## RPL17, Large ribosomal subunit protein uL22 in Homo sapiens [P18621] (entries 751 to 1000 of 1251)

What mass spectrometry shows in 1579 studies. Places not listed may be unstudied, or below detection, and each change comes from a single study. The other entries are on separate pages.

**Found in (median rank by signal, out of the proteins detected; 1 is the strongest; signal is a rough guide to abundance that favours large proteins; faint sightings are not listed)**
• differentiated neurons [rank 850 of 3200 (1 study)]
• terminal ileum [rank 590 of 1500 (1 study)]
• mature scar [rank 570 of 1400 (1 study)]
• pancreatic neuroendocrine neoplasm [rank 1300 of 7000 (1 study)]
• mural thrombus [rank 630 of 1700 (1 study)]
• heart [rank 800 of 2800 (5 studies, 270 to 1200)]
• OCI-Ly1 cells [rank 1400 of 7900 (1 study)]
• craniopharyngioma [rank 920 of 3600 (1 study)]
• adrenal medulla [rank 760 of 2400 (1 study)]
• endometrial organoids [rank 500 of 1100 (1 study)]
• HCA2 fibroblasts [rank 690 of 2000 (1 study)]
• colon mucosa [rank 970 of 3700 (4 studies, 770 to 1200)]
• subcutaneous adipose tissue [rank 1000 of 3900 (3 studies, 870 to 1800)]
• sputum [rank 720 of 1900 (2 studies, 640 to 800)]
• oocytes [rank 720 of 1900 (1 study)]
• chorionic villi [rank 560 of 1100 (2 studies, 260 to 850)]
• skin mast cells [rank 890 of 2900 (1 study)]
• kidney cortex [rank 930 of 3100 (3 studies, 270 to 1200)]
• pancreatic tumor [rank 850 of 2600 (3 studies, 720 to 1400)]
• tubulointerstitium [rank 600 of 1300 (1 study)]
• 1411H cells [rank 770 of 2100 (1 study)]
• metastatic tumor [rank 770 of 2100 (1 study)]
• NP/inner annulus fibrosus [rank 540 of 990 (1 study)]
• lung alveoli [rank 700 of 1700 (1 study)]
• CHP-212 cells [rank 760 of 1900 (1 study)]
• heart left ventricle [rank 1100 of 4300 (4 studies, 710 to 1400)]
• bronchoalveolar lavage fluid [rank 1000 of 3300 (2 studies)]
• outer annulus fibrosus [rank 680 of 1500 (1 study)]
• placenta [rank 800 of 2100 (2 studies, 780 to 820)]
• retina [rank 1100 of 4100 (2 studies, 910 to 1400)]
• sensorimotor cortex [rank 1000 of 3200 (1 study)]
• left atrium [rank 1300 of 5300 (1 study)]
• testis [rank 1400 of 5700 (1 study)]
• prefrontal cortex [rank 1300 of 5000 (2 studies, 790 to 1700)]
• fibroblastic foci [rank 800 of 2000 (2 studies, 510 to 1100)]
• low-grade serous ovarian cancer cells [rank 1100 of 3400 (1 study)]
• middle temporal gyrus [rank 1000 of 3200 (1 study)]
• UPMM2 cells [rank 1000 of 3000 (1 study)]
• right atrial appendage [rank 1200 of 3900 (1 study)]
• skeletal muscle [rank 850 of 2100 (16 studies, middle half 800 to 940)]
• high-grade glioma [rank 1100 of 3500 (2 studies, 1000 to 1200)]
• WI-38 cells [rank 930 of 2500 (1 study)]
• decidua [rank 810 of 1900 (1 study)]
• endometrium [rank 1200 of 4000 (1 study)]
• substantia nigra [rank 1300 of 5000 (2 studies, 990 to 1700)]
• SW1710 cells [rank 940 of 2500 (1 study)]
• cerebral cortex [rank 1400 of 5500 (5 studies, 1000 to 1600)]
• CA1 region of hippocampus [rank 1400 of 5300 (1 study)]
• gingival crevicular fluid (Homo sapiens with microbial community) [rank 940 of 2500 (1 study)]
• sperm [rank 1200 of 4000 (7 studies, 310 to 1800)]
• cultured adipocytes [rank 1500 of 6000 (1 study)]
• intervertebral disc [rank 710 of 1400 (1 study)]
• left ventricle [rank 1400 of 5000 (5 studies, 670 to 2100)]
• follicular fluid [rank 600 of 980 (1 study)]
• glomerulus [rank 830 of 1800 (2 studies, 630 to 1000)]
• 3D intestinal model (Homo sapiens with Entamoeba histolytica) [rank 680 of 1200 (1 study)]
• meningioma [rank 900 of 2100 (1 study)]
• kidney tubules [rank 1400 of 5000 (1 study)]
• brain [rank 1400 of 4900 (4 studies, 870 to 2100)]
• HFF cells infected with parasites (Toxoplasma gondii with Homo sapiens) [rank 1200 of 4000 (1 study)]
• macrophages [rank 1200 of 3600 (2 studies, 460 to 1900)]
• femoral artery [rank 1200 of 3600 (1 study)]
• honeycomb cyst airway [rank 1200 of 3500 (1 study)]
• skull [rank 1300 of 4200 (2 studies, 860 to 1700)]
• MO3.13 cells [rank 810 of 1600 (3 studies, 500 to 1100)]
• prostate [rank 1000 of 2500 (3 studies, 680 to 1100)]
• thrombus [rank 970 of 2300 (1 study)]
• neutrophils [rank 1100 of 3100 (4 studies, 890 to 1800)]
• carotid atherosclerotic plaque [rank 1100 of 3000 (2 studies, 930 to 1300)]
• white matter [rank 1500 of 5200 (2 studies, 540 to 2500)]
• frontal cortex [rank 1300 of 3900 (4 studies, 940 to 2500)]
• left atrial appendage [rank 1000 of 2200 (1 study)]
• infrarenal aorta [rank 1100 of 2300 (1 study)]
• kidney [rank 1200 of 3100 (8 studies, middle half 1000 to 1300)]
• pleura [rank 1700 of 5500 (1 study)]
• Hs68 cells [rank 770 of 1200 (1 study)]
• B cells [rank 1200 of 2900 (3 studies, 310 to 1700)]
• anus [rank 1200 of 2600 (1 study)]
• mitral valve [rank 1200 of 3000 (1 study)]
• colon submucosa/wall [rank 1300 of 3000 (1 study)]
• entorhinal cortex [rank 1600 of 4800 (1 study)]
• dorsolateral prefrontal cortex [rank 1200 of 2800 (1 study)]
• blood neutrophils [rank 1500 of 3900 (8 studies, middle half 1400 to 1600)]
• pancreatic tumor stroma [rank 1000 of 1900 (1 study)]
• hippocampus [rank 1600 of 4200 (3 studies, 1200 to 2500)]
• cerebellum [rank 1500 of 3700 (5 studies, 710 to 2000)]
• appendix [rank 1100 of 2000 (1 study)]
• PANC-1 and stellate cell co-culture [rank 1200 of 2200 (1 study)]
• MDA-MB-435 cells [rank 1100 of 2000 (1 study)]
• temporal lobe [rank 1600 of 3800 (1 study)]
• meninges [rank 1400 of 2800 (2 studies, 1000 to 1800)]
• Purkinje cells [rank 1600 of 3400 (1 study)]
• temporal cortex [rank 1900 of 4800 (2 studies, 1800 to 2000)]
• type 1 skeletal muscle fibers [rank 1200 of 1900 (1 study)]
• adipose tissue mast cells [rank 1500 of 3000 (1 study)]
• seminal vesicle [rank 1200 of 1800 (1 study)]
• perirhinal cortex [rank 2000 of 4900 (1 study)]
• iris [rank 1500 of 2800 (1 study)]
• hepatocyte-like cells [rank 1700 of 3300 (1 study)]
• parietal cortex [rank 1800 of 3700 (1 study)]
• occipital cortex [rank 2000 of 3800 (1 study)]
• blood [rank 2000 of 3400 (1 study)]
• medulla oblongata [rank 2000 of 2900 (1 study)]
• temporal artery [rank 2400 of 4200 (1 study)]
• occipital artery [rank 2600 of 4200 (1 study)]

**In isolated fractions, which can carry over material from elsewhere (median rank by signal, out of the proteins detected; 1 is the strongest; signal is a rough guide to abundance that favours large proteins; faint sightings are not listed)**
• fibroblasts, ribosomes [rank 7 of 400 (1 study)]
• NGP cells, plasma membrane [rank 32 of 5500 (1 study)]
• mammary epithelial cells, ribosomes [rank 20 of 880 (1 study)]
• HEK293T cells, microsomes [rank 62 of 6400 (1 study)]
• virions (Zaire ebolavirus with Homo sapiens) [rank 47 of 3300 (1 study)]
• U2OS cells, microtubule-enriched residue [rank 48 of 2800 (1 study)]
• UM-UC-3 cells, extracellular matrix [rank 25 of 650 (1 study)]
• melanoma cells, 80S monosomes [rank 16 of 250 (1 study)]
• ARH-77 cells, cell surface [rank 55 of 2500 (1 study)]
• HEK293 cells, polysome fractions 11-20 [rank 55 of 2300 (1 study)]
• Huh7 cells, polysomes (Homo sapiens with Zika virus) [rank 36 of 960 (1 study)]
• Huh7 cells, polysomes (Homo sapiens with Dengue virus) [rank 35 of 880 (1 study)]
• RS4;11 cells, cell surface [rank 63 of 2600 (1 study)]
• HEK293 cells, polysome fractions 9-10 [rank 66 of 2900 (1 study)]
• Huh7 cells, polysomes [rank 39 of 990 (1 study)]
• EBV B lymphoblastoid cells, cell surface [rank 65 of 2700 (1 study)]
• melanoma cells, 60S ribosomal subunits [rank 18 of 200 (1 study)]
• L363 cells, cell surface [rank 76 of 3000 (1 study)]
• J82 cells, extracellular matrix [rank 29 of 430 (1 study)]
• BEL-1 cells, cell surface [rank 68 of 2300 (1 study)]
• engineered vascular tissue, ECM-enriched extract (guanidine) [rank 130 of 7800 (1 study)]
• Huh7 cells, polysomes (Homo sapiens with Poliovirus) [rank 47 of 990 (1 study)]
• HEK293 cells, Sarkosyl-soluble fraction [rank 88 of 3300 (1 study)]
• SK-OV-3 cells, extracellular vesicles [rank 52 of 1200 (1 study)]
• fibroblasts, organelles [rank 130 of 6700 (1 study)]
• KOPN-8 cells, cell surface [rank 72 of 2100 (1 study)]
• fibroblasts, organelles (Homo sapiens with Murine respirovirus) [rank 140 of 6700 (1 study)]
• AMO-1 cells, cell surface [rank 88 of 2600 (3 studies, 65 to 210)]
• MM.1S cells, cell surface [rank 95 of 2900 (1 study)]
• podocytes, integrin adhesion complexes [rank 32 of 320 (1 study)]
• BV-173 cells, cell surface [rank 92 of 2500 (1 study)]
• HEK293T cells, extracellular vesicles [rank 93 of 2300 (4 studies, 76 to 200)]
• HPDE6-C7 cells, cell-derived extracellular matrix [rank 46 of 570 (1 study)]
• iPSC-derived cardiac fibroblast matrix, decellularized extracellular matrix [rank 150 of 5700 (1 study)]
• H1299 cells, nuclear inclusions [rank 120 of 3300 (1 study)]
• U-87 MG cells, histones [rank 37 of 320 (1 study)]
• SW1353 cells, ribosomes [rank 40 of 360 (1 study)]
• HEK293 cells, exported nanoparticle-condensate complexes [rank 110 of 2500 (1 study)]
• BLaER1 cells, chromatin [rank 150 of 4800 (1 study)]
• MOLM-14 cells, extracellular vesicles [rank 110 of 2800 (1 study)]
• MDA-MB-231 cells, cytosol [rank 140 of 4200 (1 study)]
• OMM2.5 cells, extracellular vesicles [rank 87 of 1600 (1 study)]
• TOM-1 cells, cell surface [rank 110 of 2300 (1 study)]
• foreskin fibroblasts, cytoplasm [rank 170 of 5900 (1 study)]
• HEK293F cells, sucrose cushion pellet [rank 110 of 2000 (1 study)]
• SEM cells, cell surface [rank 120 of 2400 (1 study)]
• RPE1 cells, DNA-protein cross-links [rank 110 of 2200 (1 study)]
• RPMI 8226 cells, cell surface [rank 130 of 2900 (2 studies, 110 to 150)]
• rhabdomyosarcoma cells, membranes [rank 160 of 4500 (1 study)]
• SUP-B15 cells, cell surface [rank 120 of 2300 (1 study)]
• K562 cells, extracellular vesicles [rank 100 of 1700 (2 studies, 71 to 140)]
• HEK293 cells, extracellular vesicles [rank 70 of 770 (1 study)]
• MT-2 cells, culture medium (Homo sapiens with human T-lymphotropic virus 1) [rank 74 of 830 (1 study)]
• REH cells, cell surface [rank 120 of 2300 (1 study)]
• Kelly cells, plasma membrane [rank 150 of 3400 (1 study)]
• HEK293F cells, cytoplasm [rank 200 of 5700 (1 study)]
• KG-1a cells, SMA-resistant membranes [rank 140 of 2700 (1 study)]
• SH-SY5Y cells, plasma membrane [rank 180 of 4600 (1 study)]
• BEAS-2B cells, cytoplasm [rank 170 of 3800 (1 study)]
• umbilical vein endothelial cells, mitochondria (Homo sapiens with Acinetobacter baumannii) [rank 140 of 2600 (1 study)]
• NCCIT cells, membranes [rank 160 of 3400 (1 study)]
• HAP1 cells, mitochondria [rank 150 of 2700 (1 study)]
• foreskin fibroblasts, nucleus [rank 190 of 4500 (1 study)]
• NLF cells, plasma membrane [rank 200 of 4300 (1 study)]
• myeloma plasma cells, cell surface [rank 140 of 2000 (1 study)]
• glioblastoma cells, mitochondria-associated membranes [rank 260 of 7500 (1 study)]
• HCT116 cells, nucleoli [rank 96 of 970 (1 study)]
• MDA-MB-231 cells, nucleus [rank 220 of 4600 (1 study)]
• PC-3 cells, membranes [rank 220 of 4600 (1 study)]
• PNT2 cells, membranes [rank 180 of 3000 (1 study)]
• Expi293F cells, ribosomes [rank 65 of 410 (1 study)]
• HEK293T cells, SDS-insoluble fraction [rank 55 of 280 (1 study)]
• kidney organoids, extracellular matrix [rank 200 of 3500 (1 study)]
• HCT116 cells, membranes [rank 190 of 3100 (2 studies, 150 to 230)]
• fibroblasts, nucleus (Homo sapiens with Murine respirovirus) [rank 280 of 6600 (1 study)]
• endothelial cells, extracellular vesicles [rank 120 of 1100 (1 study)]
• myoblasts, membranes [rank 200 of 3000 (1 study)]
• umbilical vein endothelial cells, mitochondria [rank 190 of 2900 (1 study)]
• vascular smooth muscle cells, extracellular vesicles [rank 170 of 2300 (2 studies, 110 to 240)]
• IMR-5 cells, plasma membrane [rank 240 of 4500 (1 study)]
• AC16 cells, extracellular vesicles [rank 160 of 2000 (1 study)]
• SH-SY5Y cells, extracellular neuromelanin-like granules [rank 160 of 1900 (1 study)]
• HEK293 cells, cytosol [rank 170 of 2200 (2 studies, 130 to 210)]
• iPSC-derived astrocytes, extracellular vesicles (Homo sapiens with JC polyomavirus) [rank 220 of 3600 (1 study)]
• melanoma cells, 40S ribosomal subunits [rank 81 of 460 (1 study)]
• liver, microsomes [rank 240 of 3800 (1 study)]
• 16HBE14o- cells, microvesicles [rank 250 of 3800 (1 study)]
• HCT116 cells, nucleus [rank 220 of 3100 (4 studies, 200 to 380)]
• Ewing sarcoma xenograft tumors, plasma membrane (Homo sapiens with Mus musculus) [rank 170 of 1800 (1 study)]
• fibroblasts, nucleus [rank 330 of 6600 (1 study)]
• fibroblasts, mitochondria-enriched membranes [rank 230 of 3100 (1 study)]
• SK-N-AS cells, plasma membrane [rank 280 of 4400 (1 study)]
• MCF-7 cells, extracellular vesicles [rank 200 of 2100 (3 studies, 90 to 480)]
• A549 cells, nucleus [rank 170 of 1500 (1 study)]
• SK-BR-3 cells, membranes [rank 210 of 2500 (1 study)]
• T24 cells, extracellular matrix [rank 130 of 880 (1 study)]
• engineered vascular tissue, soluble extract [rank 400 of 8100 (1 study)]
• MRC-5 cells, membranes [rank 240 of 2800 (1 study)]
• NBL-S cells, plasma membrane [rank 320 of 4800 (1 study)]
• C-33 A cells, cytoplasm [rank 220 of 2300 (1 study)]
• NB-EBC1 cells, plasma membrane [rank 330 of 5000 (1 study)]
• placental mesenchymal stromal cells, extracellular vesicles [rank 140 of 880 (1 study)]
• HEK293 cells, mitochondria [rank 270 of 3100 (6 studies, 120 to 470)]
• HEK293 cells, nucleoplasm [rank 290 of 3700 (2 studies, 190 to 390)]
• MIA PaCa-2 cells, membranes [rank 230 of 2300 (1 study)]
• U2OS cells, mitochondria-enriched membranes [rank 300 of 3900 (1 study)]
• neuroblastoma xenograft, plasma membrane [rank 320 of 4300 (1 study)]
• T128 cells, cell surface [rank 260 of 2800 (1 study)]
• NCI-H358 tumoroids, extracellular matrix extract [rank 250 of 2500 (1 study)]
• HEK293T cells, FUS droplets [rank 240 of 2400 (1 study)]
• MDA-MB-231 cells, extracellular vesicles [rank 220 of 1900 (3 studies, 160 to 230)]
• metastatic melanoma tissue, extracellular vesicles [rank 400 of 6000 (1 study)]
• cerebral cortex, microvessels [rank 400 of 6100 (1 study)]
• HCT116 cells, cytoplasm [rank 280 of 3000 (2 studies, 150 to 420)]
• Expi293F cells, extracellular vesicles [rank 280 of 2900 (1 study)]
• RL95-2 cells, extracellular vesicles [rank 200 of 1400 (1 study)]
• OE21 cells, culture medium [rank 180 of 1200 (1 study)]
• LoVo cells, extracellular vesicles [rank 240 of 2000 (1 study)]
• HCT116 cells, mitochondria [rank 280 of 2700 (1 study)]
• KE-37 cells, centrosomes [rank 300 of 3000 (1 study)]
• cardiac progenitor cells, extracellular vesicles [rank 170 of 960 (2 studies, 63 to 280)]
• MEG-01 cells, secretome [rank 270 of 2300 (1 study)]
• HL-60 cells, nucleus [rank 220 of 1600 (2 studies, 200 to 240)]
• U937 cells, culture medium [rank 250 of 2100 (1 study)]
• HaCaT cells, culture medium [rank 200 of 1300 (1 study)]
• MDS-L cells, nucleus [rank 280 of 2400 (1 study)]
• Huh7 cells, cytoplasm [rank 430 of 5700 (1 study)]
• RPE1 cells, chromatin [rank 390 of 4600 (1 study)]
• 16HBE14o- cells, extracellular vesicles [rank 160 of 830 (1 study)]
• HEK293F cells, microsomes [rank 340 of 3500 (1 study)]
• 16HBE14o- cells, microvesicles (Homo sapiens with Mycobacteroides abscessus) [rank 390 of 4500 (1 study)]
• MDA-MB-231 cells, sheddome supernatant [rank 260 of 2100 (1 study)]
• MDA-MB-231 cells, membranes [rank 390 of 4300 (1 study)]
• coronary artery endothelial cells, nucleus [rank 200 of 1200 (1 study)]
• A3.01 cells, extracellular vesicles [rank 170 of 770 (1 study)]
• HEK293F cells, cytosol [rank 330 of 2900 (1 study)]
• pancreatic cancer stem cells, culture medium [rank 230 of 1400 (1 study)]
• HT-29 cells, extracellular vesicles [rank 310 of 2300 (1 study)]
• SiHa cells, cytoplasm [rank 300 of 2200 (1 study)]
• KU812 cells, RNA-binding proteome [rank 240 of 1400 (1 study)]
• lung fibroblasts, extracellular matrix [rank 190 of 850 (1 study)]
• U2OS cells, SDS-insoluble fraction [rank 210 of 1000 (1 study)]
• Jurkat cells, SMA-resistant membranes [rank 260 of 1500 (1 study)]
• A549 cells, early endosomes (Homo sapiens with Influenza A virus) [rank 580 of 7400 (1 study)]
• glomerulus, extracellular matrix-enriched fraction [rank 220 of 1100 (1 study)]